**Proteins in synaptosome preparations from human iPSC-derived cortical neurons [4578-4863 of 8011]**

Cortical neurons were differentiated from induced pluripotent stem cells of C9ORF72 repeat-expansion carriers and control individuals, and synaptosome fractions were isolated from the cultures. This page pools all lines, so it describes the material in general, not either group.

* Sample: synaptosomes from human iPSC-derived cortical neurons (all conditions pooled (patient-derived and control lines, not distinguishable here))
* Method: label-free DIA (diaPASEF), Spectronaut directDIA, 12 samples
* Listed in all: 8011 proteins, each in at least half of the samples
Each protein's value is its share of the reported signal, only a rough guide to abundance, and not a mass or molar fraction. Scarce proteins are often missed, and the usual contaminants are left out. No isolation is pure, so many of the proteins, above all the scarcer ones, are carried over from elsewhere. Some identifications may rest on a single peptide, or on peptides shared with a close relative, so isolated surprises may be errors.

PPM1H (Protein phosphatase 1H): 36 ppm, found in 11 of 12; ELAC1 (Zinc phosphodiesterase ELAC protein 1): 36 ppm, found in 10 of 12; ZC3HC1 (Zinc finger C3HC-type protein 1): 36 ppm; SEMA5B (Semaphorin-5B): 36 ppm; UVRAG (UV radiation resistance-associated gene protein): 36 ppm; PDE4B (3',5'-cyclic-AMP phosphodiesterase 4B): 36 ppm; PSME3IP1 (PSME3-interacting protein): 36 ppm, found in 11 of 12; MTIF2 (Translation initiation factor IF-2, mitochondrial): 36 ppm, found in 10 of 12; WAC (WW domain-containing adapter protein with coiled-coil): 36 ppm; ALCAM (CD166 antigen): 36 ppm; DDHD2 (Triacylglycerol hydrolase DDHD2): 36 ppm; CCDC50 (Coiled-coil domain-containing protein 50): 36 ppm; NUP133 (Nuclear pore complex protein Nup133): 36 ppm; MAPK14 (Mitogen-activated protein kinase 14): 36 ppm; RRP8 (Ribosomal RNA-processing protein 8): 36 ppm, found in 11 of 12; BCL9 (B-cell CLL/lymphoma 9 protein): 36 ppm; POLR2C (DNA-directed RNA polymerase II subunit RPB3): 36 ppm; P3H1 (Prolyl 3-hydroxylase 1): 36 ppm; TGFBRAP1 (Transforming growth factor-beta receptor-associated protein 1): 36 ppm; SNTA1 (Alpha-1-syntrophin): 36 ppm, found in 11 of 12; NFIA (Nuclear factor 1 A-type): 36 ppm.
ZFAND1 (AN1-type zinc finger protein 1): 36 ppm, found in 10 of 12; SHMT1 (Serine hydroxymethyltransferase, cytosolic): 36 ppm; TRAPPC5 (Trafficking protein particle complex subunit 5): 36 ppm; ADGRB1 (Adhesion G protein-coupled receptor B1): 36 ppm; PALS1 (Protein PALS1): 36 ppm; SCARF2 (Scavenger receptor class F member 2): 36 ppm; FAT3 (Protocadherin Fat 3): 36 ppm; DUSP23 (Dual specificity protein phosphatase 23): 36 ppm; ZNF330 (Zinc finger protein 330): 36 ppm; DENND1A (DENN domain-containing protein 1A): 36 ppm; PPP1R3D (Protein phosphatase 1 regulatory subunit 3D): 36 ppm; CD59 (CD59 glycoprotein): 36 ppm; SSU72 (RNA polymerase II subunit A C-terminal domain phosphatase SSU72): 36 ppm; ANKIB1 (Ankyrin repeat and IBR domain-containing protein 1): 36 ppm, found in 11 of 12; TMTC4 (Protein O-mannosyl-transferase TMTC4): 36 ppm, found in 9 of 12; GALE (UDP-glucose 4-epimerase): 36 ppm; CDKN2AIP (CDKN2A-interacting protein): 36 ppm; RELB (Transcription factor RelB): 36 ppm, found in 6 of 12; PIK3R4 (Phosphoinositide 3-kinase regulatory subunit 4): 36 ppm; MTTP (Microsomal triglyceride transfer protein large subunit): 35 ppm; AMN1 (Protein AMN1 homolog): 35 ppm.
PRPF31 (U4/U6 small nuclear ribonucleoprotein Prp31): 35 ppm; PPIL3 (Peptidyl-prolyl cis-trans isomerase-like 3): 35 ppm, found in 11 of 12; DCAF1 (DDB1- and CUL4-associated factor 1): 35 ppm; TIAM2 (Rho guanine nucleotide exchange factor TIAM2): 35 ppm; ABHD11 (sn-1-specific diacylglycerol lipase ABHD11): 35 ppm; NRF1 (Nuclear respiratory factor 1): 35 ppm; ENY2 (Transcription and mRNA export factor ENY2): 35 ppm; PDCL (Phosducin-like protein): 35 ppm; AKR1C2 (Aldo-keto reductase family 1 member C2): 35 ppm; POP1 (Ribonucleases P/MRP protein subunit POP1): 35 ppm; AGTPBP1 (Cytosolic carboxypeptidase 1): 35 ppm; SLC16A3 (Monocarboxylate transporter 4): 35 ppm, found in 11 of 12; LRFN3 (Leucine-rich repeat and fibronectin type-III domain-containing protein 3): 35 ppm, found in 11 of 12; TSPYL1 (Testis-specific Y-encoded-like protein 1): 35 ppm, found in 9 of 12; UBE2Q1 (Ubiquitin-conjugating enzyme E2 Q1): 35 ppm, found in 11 of 12; IPO13 (Importin-13): 35 ppm; SLC35A4 (SLC35A4 upstream open reading frame protein): 35 ppm, found in 11 of 12; AMIGO2 (Amphoterin-induced protein 2): 35 ppm, found in 6 of 12; CPSF2 (Cleavage and polyadenylation specificity factor subunit 2): 35 ppm; LARP6 (La-related protein 6): 35 ppm; GRWD1 (Glutamate-rich WD repeat-containing protein 1): 35 ppm.
ZFAND2B (AN1-type zinc finger protein 2B): 35 ppm, found in 9 of 12; HDHD5 (Haloacid dehalogenase-like hydrolase domain-containing 5): 35 ppm; BCAS3 (BCAS3 microtubule associated cell migration factor): 35 ppm; GMPR (GMP reductase 1): 35 ppm, found in 10 of 12; LIN7B (Protein lin-7 homolog B): 35 ppm, found in 11 of 12; ATL3 (Atlastin-3): 35 ppm, found in 11 of 12; HS1BP3 (HCLS1-binding protein 3): 35 ppm; SLC4A7 (Sodium bicarbonate cotransporter 3): 35 ppm; BBS2 (BBSome complex member BBS2): 35 ppm, found in 11 of 12; HDDC2 (5'-deoxynucleotidase HDDC2): 35 ppm; COMMD4 (COMM domain-containing protein 4): 35 ppm, found in 11 of 12; ICA1L (Islet cell autoantigen 1-like protein): 35 ppm, found in 11 of 12; HTT (Huntingtin): 35 ppm; TFIP11 (Tuftelin-interacting protein 11): 35 ppm; PODXL (Podocalyxin): 35 ppm; CCM2 (Cerebral cavernous malformations 2 protein): 35 ppm; CXorf38 (Uncharacterized protein CXorf38): 35 ppm; SPC25 (Kinetochore protein Spc25): 35 ppm; GPBP1 (Vasculin): 35 ppm; MVB12B (Multivesicular body subunit 12B): 35 ppm; INPP5A (Inositol polyphosphate-5-phosphatase A): 35 ppm.
PSMG3 (Proteasome assembly chaperone 3): 35 ppm; BCKDK (Branched-chain alpha-ketoacid dehydrogenase kinase): 35 ppm; ABCA2 (ATP-binding cassette sub-family A member 2): 35 ppm, found in 10 of 12; RAD50 (DNA repair protein RAD50): 35 ppm; ITFG2 (KICSTOR complex protein ITFG2): 35 ppm; UBL3 (Ubiquitin-like protein 3): 35 ppm, found in 11 of 12; PLGRKT (Plasminogen receptor (KT)): 35 ppm, found in 9 of 12; DVL1 (Segment polarity protein dishevelled homolog DVL-1): 35 ppm; LAMA1 (Laminin subunit alpha-1): 35 ppm; UAP1L1 (UDP-N-acetylhexosamine pyrophosphorylase-like protein 1): 35 ppm, found in 11 of 12; MRI1 (Methylthioribose-1-phosphate isomerase): 35 ppm; MCM3AP (Germinal-center associated nuclear protein): 35 ppm, found in 10 of 12; BICRA (BRD4-interacting chromatin-remodeling complex-associated protein): 35 ppm, found in 10 of 12; ELP4 (Elongator complex protein 4): 35 ppm; RIMBP2 (RIMS-binding protein 2): 35 ppm; ANKRD44 (Serine/threonine-protein phosphatase 6 regulatory ankyrin repeat subunit B): 35 ppm; CHD4 (Chromodomain-helicase-DNA-binding protein 4): 35 ppm; AMDHD2 (N-acetylglucosamine-6-phosphate deacetylase): 35 ppm; SLC25A44 (Solute carrier family 25 member 44): 35 ppm, found in 10 of 12; GAD2 (Glutamate decarboxylase 2): 35 ppm, found in 11 of 12; CHCHD1 (Small ribosomal subunit protein mS37): 35 ppm, found in 9 of 12.
FSTL1 (Follistatin-related protein 1): 35 ppm; UBE2D1/UBE2D4 (Ubiquitin-conjugating enzyme E2 D1): 35 ppm, found in 8 of 12; GUCY1B1 (Guanylate cyclase soluble subunit beta-1): 35 ppm; PIK3C3 (Phosphatidylinositol 3-kinase catalytic subunit type 3): 35 ppm; MAP7D2 (MAP7 domain-containing protein 2): 35 ppm; COQ7 (NADPH-dependent 3-demethoxyubiquinone 3-hydroxylase, mitochondrial): 35 ppm; FTH1 (Ferritin heavy chain): 35 ppm; RPRD2 (Regulation of nuclear pre-mRNA domain-containing protein 2): 35 ppm; CC2D1A (Coiled-coil and C2 domain-containing protein 1A): 35 ppm; VPS37B (Vacuolar protein sorting-associated protein 37B): 35 ppm; DNAAF5 (Dynein axonemal assembly factor 5): 35 ppm; DNAL1 (Dynein axonemal light chain 1): 35 ppm; VCAM1 (Vascular cell adhesion protein 1): 34 ppm, found in 11 of 12; USP48 (Ubiquitin carboxyl-terminal hydrolase 48): 34 ppm; SVIP (Small VCP/p97-interacting protein): 34 ppm; PDS5A (Sister chromatid cohesion protein PDS5 homolog A): 34 ppm; CDK6 (Cyclin-dependent kinase 6): 34 ppm; CDH13 (Cadherin-13): 34 ppm; SERPINI1 (Neuroserpin): 34 ppm; TMEM41A (Transmembrane protein 41A): 34 ppm, found in 9 of 12; COL18A1 (Collagen alpha-1(XVIII) chain): 34 ppm.
PYGL (Glycogen phosphorylase, liver form): 34 ppm; VRK3 (Serine/threonine-protein kinase VRK3): 34 ppm, found in 11 of 12; CTU2 (Cytoplasmic tRNA 2-thiolation protein 2): 34 ppm, found in 8 of 12; AACS (Acetoacetyl-CoA synthetase): 34 ppm, found in 10 of 12; FMN2 (Formin-2): 34 ppm; NDC80 (Kinetochore protein NDC80 homolog): 34 ppm; ARHGAP12 (Rho GTPase-activating protein 12): 34 ppm; GAD1 (Glutamate decarboxylase 1): 34 ppm, found in 11 of 12; TAGLN (Transgelin): 34 ppm, found in 10 of 12; ZNF787 (Zinc finger protein 787): 34 ppm, found in 11 of 12; RAB32 (Ras-related protein Rab-32): 34 ppm, found in 11 of 12; MAST4 (Microtubule-associated serine/threonine-protein kinase 4): 34 ppm, found in 8 of 12; SCLY (Selenocysteine lyase): 34 ppm; TTC5 (Tetratricopeptide repeat protein 5): 34 ppm; RANBP3 (Ran-binding protein 3): 34 ppm; SAYSD1 (SAYSvFN domain-containing protein 1): 34 ppm; PACC1 (Proton-activated chloride channel): 34 ppm, found in 11 of 12; COMMD7 (COMM domain-containing protein 7): 34 ppm; VASH1 (Tubulinyl-Tyr carboxypeptidase 1): 34 ppm; MFN1 (Mitofusin-1): 34 ppm, found in 11 of 12; USP30 (Ubiquitin carboxyl-terminal hydrolase 30): 34 ppm.
TADA3 (Transcriptional adapter 3): 34 ppm, found in 11 of 12; FBXW11 (F-box/WD repeat-containing protein 11): 34 ppm; SLC27A3 (Long-chain fatty acid transport protein 3): 34 ppm, found in 11 of 12; YBEY (Endoribonuclease YbeY): 34 ppm, found in 9 of 12; NTRK2 (BDNF/NT-3 growth factors receptor): 34 ppm, found in 11 of 12; MAP3K10 (Mitogen-activated protein kinase kinase kinase 10): 34 ppm, found in 11 of 12; LRIG1 (Leucine-rich repeats and immunoglobulin-like domains protein 1): 34 ppm; NFX1 (Transcriptional repressor NF-X1): 34 ppm; RNF20 (E3 ubiquitin-protein ligase BRE1A): 34 ppm; SOX5 (Transcription factor SOX-5): 34 ppm; LGALS1 (Galectin-1): 34 ppm, found in 10 of 12; SSBP4 (Single-stranded DNA-binding protein 4): 34 ppm; SCARB1 (Scavenger receptor class B member 1): 34 ppm, found in 9 of 12; TOR1AIP2 (Torsin-1A-interacting protein 2): 34 ppm; VPS35L (VPS35 endosomal protein-sorting factor-like): 34 ppm; TJAP1 (Tight junction-associated protein 1): 34 ppm; COPE (Coatomer subunit epsilon): 34 ppm, found in 11 of 12; DAXX (Death domain-associated protein 6): 34 ppm, found in 8 of 12; NUCB1 (Nucleobindin-1): 34 ppm, found in 11 of 12; TTC38 (Tetratricopeptide repeat protein 38): 34 ppm; GRPEL2 (GrpE protein homolog 2, mitochondrial): 34 ppm, found in 10 of 12.
AMACR (Alpha-methylacyl-CoA racemase): 34 ppm, found in 11 of 12; MPPED2 (Metallophosphoesterase MPPED2): 34 ppm; FBL (rRNA 2'-O-methyltransferase fibrillarin): 34 ppm; KLHL22 (Kelch-like protein 22): 34 ppm; BICD2 (Protein bicaudal D homolog 2): 34 ppm; PARD6G (Partitioning defective 6 homolog gamma): 34 ppm; NYAP1 (Neuronal tyrosine-phosphorylated phosphoinositide-3-kinase adapter 1): 34 ppm; MRPS21 (Small ribosomal subunit protein bS21m): 34 ppm, found in 11 of 12; NMD3 (60S ribosomal export protein NMD3): 34 ppm; DDX23 (Probable ATP-dependent RNA helicase DDX23): 34 ppm; ANKRD50 (Ankyrin repeat domain-containing protein 50): 34 ppm; POLB (DNA polymerase beta): 34 ppm; JPH4 (Junctophilin-4): 34 ppm, found in 10 of 12; PPM1F (Protein phosphatase 1F): 34 ppm; SPIN1 (Spindlin-1): 34 ppm; PALD1 (Paladin): 34 ppm; MCMBP (Mini-chromosome maintenance complex-binding protein): 34 ppm; MICOS13 (MICOS complex subunit MIC13): 34 ppm, found in 10 of 12; CDK7 (Cyclin-dependent kinase 7): 34 ppm; MPP3 (MAGUK p55 subfamily member 3): 34 ppm; CPSF4 (Cleavage and polyadenylation specificity factor subunit 4): 34 ppm.
PPIL2 (RING-type E3 ubiquitin-protein ligase PPIL2): 34 ppm; ATG5 (Autophagy protein 5): 34 ppm; STAT5B (Signal transducer and activator of transcription 5B): 34 ppm; RPAP1 (RNA polymerase II-associated protein 1): 34 ppm; MORF4L1 (Mortality factor 4-like protein 1): 34 ppm; MRPL33 (Large ribosomal subunit protein bL33m): 34 ppm, found in 10 of 12; SELENON (Selenoprotein N): 34 ppm, found in 11 of 12; LIMK1 (LIM domain kinase 1): 34 ppm; SPHK2 (Sphingosine kinase 2): 34 ppm, found in 9 of 12; MRPL44 (Large ribosomal subunit protein mL44): 34 ppm; CELSR1 (Cadherin EGF LAG seven-pass G-type receptor 1): 34 ppm; GPCPD1 (Glycerophosphocholine phosphodiesterase GPCPD1): 34 ppm, found in 11 of 12; SLC44A2 (Choline transporter-like protein 2): 34 ppm, found in 11 of 12; EFNA3 (Ephrin-A3): 34 ppm, found in 8 of 12; OTUD4 (OTU domain-containing protein 4): 33 ppm; SLC7A6OS (Probable RNA polymerase II nuclear localization protein SLC7A6OS): 33 ppm; GPN1 (GPN-loop GTPase 1): 33 ppm; PLCL1 (Inactive phospholipase C-like protein 1): 33 ppm; FBXO41 (F-box only protein 41): 33 ppm, found in 11 of 12; PLSCR3 (Phospholipid scramblase 3): 33 ppm, found in 10 of 12; ENGASE (Cytosolic endo-beta-N-acetylglucosaminidase): 33 ppm.
ARHGAP32 (Rho GTPase-activating protein 32): 33 ppm; BORCS8 (BLOC-1-related complex subunit 8): 33 ppm, found in 8 of 12; FBLIM1 (Filamin-binding LIM protein 1): 33 ppm, found in 10 of 12; SMC2 (Structural maintenance of chromosomes protein 2): 33 ppm; GOSR2 (Golgi SNAP receptor complex member 2): 33 ppm, found in 11 of 12; URI1 (Unconventional prefoldin RPB5 interactor 1): 33 ppm; ASDURF (ASNSD1 upstream open reading frame protein): 33 ppm, found in 10 of 12; HMOX1 (Heme oxygenase 1): 33 ppm, found in 7 of 12; PPP4R2 (Serine/threonine-protein phosphatase 4 regulatory subunit 2): 33 ppm, found in 11 of 12; SSBP2 (Single-stranded DNA-binding protein 2): 33 ppm; PDZD4 (PDZ domain-containing protein 4): 33 ppm, found in 11 of 12; GPKOW (G-patch domain and KOW motifs-containing protein): 33 ppm; WRNIP1 (ATPase WRNIP1): 33 ppm; CPEB4 (Cytoplasmic polyadenylation element-binding protein 4): 33 ppm; COLGALT2 (Procollagen galactosyltransferase 2): 33 ppm, found in 11 of 12; UNC13B (Protein unc-13 homolog B): 33 ppm; CMIP (C-Maf-inducing protein): 33 ppm; HDGFL2 (Hepatoma-derived growth factor-related protein 2): 33 ppm; THOC2 (THO complex subunit 2): 33 ppm; CHN2 (Beta-chimaerin): 33 ppm, found in 11 of 12; RETREG2 (Reticulophagy regulator 2): 33 ppm.
STXBP2 (Syntaxin-binding protein 2): 33 ppm; MRPL35 (Large ribosomal subunit protein bL35m): 33 ppm, found in 10 of 12; RBBP5 (Retinoblastoma-binding protein 5): 33 ppm; THOC3 (THO complex subunit 3): 33 ppm, found in 11 of 12; PAK1IP1 (p21-activated protein kinase-interacting protein 1): 33 ppm; CELF3 (CUGBP Elav-like family member 3): 33 ppm, found in 11 of 12; MIF4GD (MIF4G domain-containing protein): 33 ppm; WDR33 (pre-mRNA 3' end processing protein WDR33): 33 ppm; PCID2 (PCI domain-containing protein 2): 33 ppm; GABRA5 (Gamma-aminobutyric acid receptor subunit alpha-5): 33 ppm, found in 10 of 12; PLPP3 (Phospholipid phosphatase 3): 33 ppm, found in 11 of 12; CLCN4 (H(+)/Cl(-) exchange transporter 4): 33 ppm; ARID1A (AT-rich interactive domain-containing protein 1A): 33 ppm; DAB1 (Disabled homolog 1): 33 ppm, found in 10 of 12; IPO8 (Importin-8): 33 ppm; YIF1A (Protein YIF1A): 33 ppm, found in 11 of 12; TBL1XR1 (F-box-like/WD repeat-containing protein TBL1XR1): 33 ppm; ZC3H6 (Zinc finger CCCH domain-containing protein 6): 33 ppm; STX6 (Syntaxin-6): 33 ppm; UCK2 (Uridine-cytidine kinase 2): 33 ppm; MED25 (Mediator of RNA polymerase II transcription subunit 25): 33 ppm.
MTHFR (Methylenetetrahydrofolate reductase (NADPH)): 33 ppm; PVR (Poliovirus receptor): 33 ppm; DENND11 (DENN domain-containing protein 11): 33 ppm, found in 11 of 12; ZFAND5 (AN1-type zinc finger protein 5): 33 ppm; DHPS (Deoxyhypusine synthase): 33 ppm; RNF113A (E3 ubiquitin-protein ligase RNF113A): 33 ppm; UBXN2B (UBX domain-containing protein 2B): 33 ppm; RABEPK (Rab9 effector protein with kelch motifs): 33 ppm; RRBP1 (Ribosome-binding protein 1): 33 ppm; GOSR1 (Golgi SNAP receptor complex member 1): 33 ppm, found in 10 of 12; KCTD3 (BTB/POZ domain-containing protein KCTD3): 33 ppm; ZFYVE1 (Zinc finger FYVE domain-containing protein 1): 33 ppm; RBBP6 (E3 ubiquitin-protein ligase RBBP6): 33 ppm; COMMD3 (COMM domain-containing protein 3): 33 ppm; UBAC1 (Ubiquitin-associated domain-containing protein 1): 33 ppm; ABTB2 (Ankyrin repeat and BTB/POZ domain-containing protein 2): 33 ppm; GPATCH8 (G patch domain-containing protein 8): 33 ppm; REL (Proto-oncogene c-Rel): 33 ppm; MEX3B (RNA-binding protein MEX3B): 33 ppm; TAFA5 (Chemokine-like protein TAFA-5): 33 ppm, found in 8 of 12; PRELID1 (PRELI domain-containing protein 1, mitochondrial): 33 ppm, found in 9 of 12.
SEMA4C (Semaphorin-4C): 33 ppm, found in 11 of 12; PCDH7 (Protocadherin-7): 33 ppm, found in 11 of 12; NR2C2AP (Nuclear receptor 2C2-associated protein): 33 ppm; ARHGEF10 (Rho guanine nucleotide exchange factor 10): 33 ppm, found in 11 of 12; SURF2 (Surfeit locus protein 2): 33 ppm, found in 8 of 12; TRAPPC2L (Trafficking protein particle complex subunit 2-like protein): 33 ppm, found in 11 of 12; NEK9 (Serine/threonine-protein kinase Nek9): 33 ppm; BOP1 (Ribosome biogenesis protein BOP1): 33 ppm; EPPK1 (Epiplakin): 33 ppm; TOM1L1 (TOM1-like protein 1): 33 ppm, found in 10 of 12; IGFBP5 (Insulin-like growth factor-binding protein 5): 33 ppm; LNPEP (Leucyl-cystinyl aminopeptidase): 33 ppm; ANTXR2 (Anthrax toxin receptor 2): 33 ppm, found in 9 of 12.